Probable ATP-dependent RNA helicase DDX41 (DDX41) in Homo sapiens (entries 1 to 206 of 619)

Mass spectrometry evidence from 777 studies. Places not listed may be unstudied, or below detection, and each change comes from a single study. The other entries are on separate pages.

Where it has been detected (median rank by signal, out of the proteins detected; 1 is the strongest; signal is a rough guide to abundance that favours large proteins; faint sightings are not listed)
- iPSC-derived midbrain progenitor cells  rank 150 of 6700 (1 study)
- MEL202 R625G-DEG cells  rank 640 of 7900 (1 study)
- MelJuSo cells  rank 690 of 6700 (1 study)
- D283 Med cells  rank 840 of 9600 (1 study)
- A549 cells (Homo sapiens with Simian adenovirus Y25 with Severe acute respiratory syndrome coronavirus 2)  rank 910 of 6400 (1 study)
- BT-20 cells  rank 1100 of 8100 (1 study)
- NALM-6 cells  rank 1100 of 8100 (1 study)
- THP-1 macrophages (Homo sapiens with Vaccinia virus)  rank 1100 of 7200 (1 study)
- K029A cells  rank 1000 of 6600 (1 study)
- TEX cells  rank 1100 of 6800 (1 study)
- fibroblasts (Homo sapiens with Human betaherpesvirus 5)  rank 1100 of 6900 (1 study)
- Flp-In T-REx 293 cells  rank 1300 of 8300 (1 study)
- KYSE-270 cells  rank 1400 of 8300 (1 study)
- A549-hACE2 cells  rank 1200 of 6700 (1 study)
- A549-hACE2 cells (Homo sapiens with Severe acute respiratory syndrome coronavirus 2)  rank 1200 of 6700 (1 study)
- MDA-MB-231-LM2 cells  rank 1100 of 5600 (1 study)
- OCI-Ly1 cells  rank 1400 of 7900 (1 study)
- iPSC-derived neuronal cells  rank 1400 of 7600 (1 study)
- NCI-H660 cells  rank 1600 of 9500 (1 study)
- KCNR cells  rank 1600 of 8700 (1 study)
- KM12 cells  rank 1400 of 6700 (1 study)
- brain organoids (Homo sapiens with Oropouche virus)  rank 1200 of 5200 (1 study)
- JeKo-1 cells  rank 1300 of 5500 (1 study)
- GAMG cells  rank 1400 of 7000 (2 studies, 1200 to 1600)
- osteosarcoma cells  rank 1400 of 7100 (1 study)
- pancreatic cancer cells  rank 1400 of 6300 (3 studies, 1100 to 2400)
- MIA PaCa-2 cells  rank 1300 of 6100 (9 studies, middle half 980 to 1500)
- SK-MEL-28 cells  rank 1800 of 11000 (1 study)
- BT-549 cells  rank 1500 of 7000 (3 studies, 920 to 1600)
- Huh7 cells (Homo sapiens with MERS coronavirus)  rank 1500 of 6900 (1 study)
- iPSC-derived microglia  rank 1400 of 6700 (2 studies, 870 to 2000)
- SNU-423 cells  rank 1400 of 6600 (1 study)
- HL-60 cells  rank 1300 of 5400 (5 studies, 710 to 2200)
- SNU-C5 cells (Homo sapiens with Escherichia coli)  rank 1700 of 9100 (1 study)
- HFFF-TERT fibroblasts (Homo sapiens with Human betaherpesvirus 5)  rank 1500 of 7000 (2 studies, 1200 to 1800)
- iPSC-derived neural cells  rank 1600 of 8300 (1 study)
- MAST109 cells  rank 1700 of 8700 (1 study)
- 293T cells  rank 1600 of 7600 (1 study)
- MCF7 and T47D cells  rank 1600 of 7400 (1 study)
- TIG-3 cells  rank 1500 of 6700 (1 study)
- Mast97 cells  rank 1700 of 8700 (1 study)
- 293T cells (Homo sapiens with Severe acute respiratory syndrome coronavirus 2)  rank 1600 of 7600 (1 study)
- GSC456 glioblastoma stem cells  rank 1600 of 7000 (1 study)
- SNU-C5 cells  rank 1700 of 8000 (1 study)
- SW480 and SW620 cells  rank 1100 of 3700 (1 study)
- NCI-H1568 cells  rank 1600 of 7200 (1 study)
- 1321N1 cells  rank 2000 of 11000 (1 study)
- iPSC-derived dopaminergic neurons  rank 1800 of 8800 (1 study)
- Huh7 cells (Homo sapiens with Severe acute respiratory syndrome coronavirus 2)  rank 1700 of 7600 (1 study)
- PSN1 cells  rank 1900 of 8900 (1 study)
- bone marrow plasma cells  rank 1600 of 5900 (1 study)
- nasal mucosa  rank 1300 of 4000 (1 study)
- Huh7 cells (Homo sapiens with SARS coronavirus)  rank 1700 of 6500 (1 study)
- MDA-MB-468 cells  rank 1500 of 5600 (5 studies, 560 to 2600)
- cervical squamous cell carcinoma cells  rank 1600 of 6300 (1 study)
- LNCaP AI cells  rank 1700 of 6700 (1 study)
- U937 cells  rank 1600 of 5800 (5 studies, 1300 to 2200)
- H1299 cells  rank 1800 of 7500 (2 studies, 1500 to 2100)
- OECM-1 cells  rank 1700 of 6700 (1 study)
- A673 cells  rank 1700 of 6300 (1 study)
- Hep3B2.1-7 cells  rank 1700 of 6600 (1 study)
- blastocyst  rank 1600 of 5800 (1 study)
- HCCLM3 cells  rank 1600 of 5800 (1 study)
- SU.86.86 cells  rank 1900 of 7900 (1 study)
- fibroblasts (Homo sapiens with human cytomegalovirus)  rank 1800 of 6600 (1 study)
- Huh7 cells  rank 1900 of 7400 (9 studies, middle half 1500 to 3100)
- cultured breast cell line  rank 1800 of 6900 (1 study)
- CHME3 cells  rank 1300 of 3800 (1 study)
- proximal tubular epithelial cells  rank 1700 of 6400 (1 study)
- DKFZ-BT40 cells  rank 1700 of 5600 (1 study)
- KM12L4a cells  rank 1700 of 5600 (1 study)
- SK-N-BE(2) cells (Homo sapiens with Human alphaherpesvirus 3)  rank 1700 of 5600 (1 study)
- lymphoma cell lines  rank 2200 of 9100 (1 study)
- K562 cells  rank 1800 of 6200 (20 studies, middle half 1500 to 2200)
- KBM-7 cells  rank 2000 of 7500 (1 study)
- LM2 cells  rank 2000 of 7400 (1 study)
- CD8+ CAR-T cells  rank 1800 of 6400 (1 study)
- U1 cells (Homo sapiens with Human immunodeficiency virus 1)  rank 1900 of 6400 (1 study)
- A-498 cells  rank 2000 of 7400 (1 study)
- RPMI-8226 cells  rank 1800 of 6200 (2 studies, 1400 to 2200)
- MOLT-4 cells  rank 1700 of 5600 (2 studies, 1700 to 1800)
- Ishikawa cells  rank 1900 of 6800 (1 study)
- LS180 cells  rank 2500 of 11000 (1 study)
- T2 cells  rank 1600 of 4700 (1 study)
- HEK293T cells  rank 1800 of 5600 (39 studies, middle half 1500 to 2100)
- OV231 cells  rank 2000 of 7200 (1 study)
- SW480 cells  rank 2000 of 6700 (8 studies, middle half 1700 to 2400)
- SeAx cells  rank 1400 of 3500 (1 study)
- glioblastoma cells  rank 2000 of 7200 (3 studies, 1400 to 4200)
- trophectoderm-like cells  rank 2200 of 8600 (1 study)
- naive T cells  rank 1800 of 5400 (1 study)
- H1792 cells  rank 1300 of 2900 (1 study)
- embryoid bodies  rank 2100 of 7200 (1 study)
- T47D cells  rank 1800 of 5700 (4 studies, 1000 to 3300)
- LP-1 cells  rank 2200 of 8100 (1 study)
- ARPE-19 cells  rank 2200 of 8300 (1 study)
- Calu-3 cells (Homo sapiens with Severe acute respiratory syndrome coronavirus 2)  rank 2100 of 7400 (3 studies, 2000 to 3000)
- DKFZ-BT66 cells  rank 1800 of 5700 (1 study)
- midbrain organoids  rank 1900 of 6300 (1 study)
- stem cell-derived cerebral organoids  rank 1800 of 5600 (1 study)
- OV81.2 cells  rank 2100 of 7200 (1 study)
- GP2d cells  rank 1900 of 6200 (1 study)
- bone marrow mesenchymal stem cells  rank 2100 of 7100 (1 study)
- SK-BR-3 cells  rank 1900 of 5700 (2 studies, 1100 to 2600)
- HAP1 cells  rank 2100 of 7100 (11 studies, middle half 1600 to 2200)
- Jurkat cells  rank 2000 of 6200 (17 studies, middle half 1400 to 2200)
- fibroblasts  rank 2100 of 7300 (3 studies, 1500 to 2200)
- HPAF-II cells  rank 1800 of 4900 (1 study)
- SUP-T1 cells  rank 1400 of 3100 (1 study)
- CD4+ CAR-T cells  rank 1800 of 5100 (1 study)
- induced pluripotent stem cells  rank 2200 of 7700 (14 studies, middle half 2000 to 2500)
- fibroblasts (Homo sapiens with Murine respirovirus)  rank 2200 of 7300 (1 study)
- HEK293 cells  rank 2100 of 6700 (38 studies, middle half 1700 to 2500)
- Merkel cell carcinoma xenograft tumor (Homo sapiens with Mus musculus)  rank 2600 of 11000 (1 study)
- naive pluripotent stem cells  rank 1700 of 4300 (1 study)
- A549 cells (Homo sapiens with Influenza A virus)  rank 2100 of 7100 (4 studies, 990 to 3100)
- iPSC-derived cardioids  rank 1700 of 4600 (1 study)
- T24 cells  rank 1700 of 4400 (4 studies, 1100 to 2700)
- cultured cancer cells  rank 2300 of 8300 (1 study)
- OPM-2 cells  rank 2300 of 8100 (1 study)
- CD4+ T cells  rank 2300 of 7700 (2 studies, 1800 to 2700)
- iPS cells  rank 2200 of 7100 (2 studies, 1600 to 2800)
- OCI-AML2 cells  rank 1900 of 5200 (2 studies, 1100 to 2600)
- PLB-985 cells  rank 2000 of 5900 (1 study)
- prostate cancer cells  rank 2400 of 8400 (2 studies, 2200 to 2600)
- embryonic stem cells  rank 2200 of 7200 (5 studies, 1100 to 3000)
- A549 cells  rank 2100 of 6500 (24 studies, middle half 1700 to 2500)
- pluripotent stem cells  rank 2000 of 5600 (1 study)
- MCF-7 cells  rank 2000 of 5900 (23 studies, middle half 1500 to 2500)
- ML-2 cells  rank 2000 of 5800 (1 study)
- A2780 cells  rank 2300 of 7300 (3 studies, 1900 to 2400)
- OMM2.3 cells  rank 1500 of 3300 (1 study)
- low-grade serous ovarian carcinoma cell lines  rank 2000 of 5500 (1 study)
- giant cell tumor of bone cells  rank 2200 of 7000 (1 study)
- NCI-H929 cells  rank 2400 of 8500 (1 study)
- kidney tubular epithelial cells  rank 2500 of 9200 (1 study)
- LS1034 cells  rank 2400 of 7900 (1 study)
- T-ALL cells  rank 2300 of 7500 (1 study)
- A431 cells  rank 2400 of 8000 (2 studies, 2100 to 2700)
- H441 cells  rank 2300 of 7600 (3 studies, 1600 to 3300)
- A549 cells (Homo sapiens with Human adenovirus C serotype 5)  rank 2000 of 5600 (1 study)
- ovarian clear cell carcinoma cells  rank 2100 of 6100 (1 study)
- OVCAR-3 cells  rank 2500 of 8700 (2 studies, 2000 to 3000)
- LNCaP cells  rank 2100 of 6300 (5 studies, 2100 to 3400)
- HSMM-C3 cells  rank 1700 of 4100 (1 study)
- chronic lymphocytic leukemia cells  rank 1700 of 3800 (3 studies, 1600 to 2800)
- HaCaT cells  rank 2500 of 8400 (3 studies, 2300 to 2600)
- tumor pericytes  rank 2000 of 5600 (1 study)
- KARPAS-45 cells  rank 1600 of 3400 (1 study)
- RD cells  rank 2400 of 7700 (2 studies, 2200 to 2600)
- PC-3 cells  rank 2200 of 6400 (9 studies, middle half 2000 to 2600)
- iPSC-derived cardiac cells  rank 2300 of 6800 (1 study)
- H4 cells  rank 2000 of 5100 (1 study)
- HT-29 cells  rank 2500 of 8300 (4 studies, 1900 to 3000)
- PEO1 cells  rank 2200 of 6300 (1 study)
- AC16 cells  rank 2200 of 6500 (2 studies, 1200 to 3200)
- metastatic pancreatic ductal adenocarcinoma tumor  rank 2300 of 7000 (1 study)
- NCI-H2030 cells  rank 2100 of 5600 (2 studies, 1900 to 2200)
- A549-ACE2 cells  rank 2100 of 5700 (3 studies, 1100 to 3700)
- N/TERT-1 keratinocytes  rank 2300 of 6900 (1 study)
- COR-L24 cells  rank 2600 of 8500 (1 study)
- RKO cells  rank 2200 of 6500 (6 studies, 2200 to 2600)
- memory T cells  rank 2100 of 5500 (1 study)
- UM-UC-3 cells  rank 1800 of 4100 (2 studies, 1600 to 2000)
- SH-SY5Y cells  rank 2400 of 7500 (12 studies, middle half 1500 to 2700)
- A375 cells  rank 2200 of 6000 (12 studies, middle half 2000 to 2500)
- A549-ACE2 cells (Homo sapiens with Severe acute respiratory syndrome coronavirus 2)  rank 2100 of 5700 (3 studies, 1200 to 3700)
- SK-N-BE(2) cells  rank 2300 of 6600 (2 studies, 1500 to 3000)
- NB1 cells  rank 2600 of 8300 (2 studies, 2300 to 2800)
- HFFF2 cells (Homo sapiens with Human betaherpesvirus 5)  rank 2300 of 6800 (1 study)
- SW620 cells  rank 2300 of 6700 (4 studies, 1900 to 2700)
- MNT-1 cells  rank 2200 of 5800 (2 studies)
- NCI-H1975 cells  rank 2500 of 7900 (1 study)
- BT-474 cells  rank 2200 of 5800 (4 studies, 1600 to 2700)
- luminal progenitor cells  rank 2200 of 5800 (1 study)
- peripheral blood leukemia cells  rank 2100 of 5600 (3 studies, 2100 to 2300)
- SNU-387 cells  rank 2300 of 6300 (2 studies, 2000 to 2500)
- A549 cells (Homo sapiens with Severe acute respiratory syndrome coronavirus 2)  rank 1900 of 4500 (3 studies, 1800 to 2000)
- SKOV3-IP1 cells  rank 2300 of 6300 (1 study)
- T-REx-293 cells  rank 2400 of 7100 (2 studies, 2100 to 2800)
- Panc-1 cells  rank 2400 of 6600 (5 studies, 1200 to 2600)
- MM6 cells  rank 2200 of 5900 (1 study)
- U2OS cells  rank 2500 of 7500 (8 studies, middle half 2300 to 2800)
- MCF10A cells  rank 2500 of 7200 (5 studies, 1200 to 3200)
- cancer cell lines  rank 2400 of 6900 (2 studies, 2000 to 2900)
- THP-1 cells (Homo sapiens with Semliki Forest virus)  rank 2100 of 4900 (1 study)
- pleura  rank 2200 of 5500 (1 study)
- peripheral blood AML blasts  rank 2200 of 5500 (1 study)
- Calu-3 cells  rank 2500 of 7400 (2 studies, 2000 to 3100)
- CD34+ hematopoietic stem/progenitor cells  rank 2500 of 7000 (1 study)
- Mono-Mac-6 cells  rank 2300 of 6000 (1 study)
- NCI-H23 cells  rank 2200 of 5400 (2 studies, 1400 to 3000)
- MDA-MB-231 cells  rank 2200 of 5700 (22 studies, middle half 1700 to 2700)
- aortic smooth muscle cells  rank 2100 of 5300 (1 study)
- THP-1 cells  rank 2200 of 5500 (14 studies, middle half 1800 to 2500)
- EA.hy926 cells  rank 2700 of 7900 (2 studies, 2500 to 2800)
- OCI-AML3 cells  rank 2000 of 4300 (3 studies, 1500 to 2700)
- glioma stem cells  rank 2500 of 7000 (3 studies, 2200 to 3200)
- HaCaT cells (Homo sapiens with Human alphaherpesvirus 1)  rank 2300 of 5800 (1 study)
- LPS141 cells  rank 2500 of 6600 (1 study)
- iPSC-derived cardiomyocytes  rank 2800 of 8600 (2 studies)
- SUM159PT cells  rank 2300 of 5600 (5 studies, 1300 to 2700)
- SW1463 cells  rank 2800 of 8600 (1 study)
- Flp-In 293 cells  rank 2600 of 7700 (1 study)
- Ramos cells  rank 2200 of 5500 (4 studies, 2100 to 2600)
- UT-7 cells  rank 2300 of 5900 (1 study)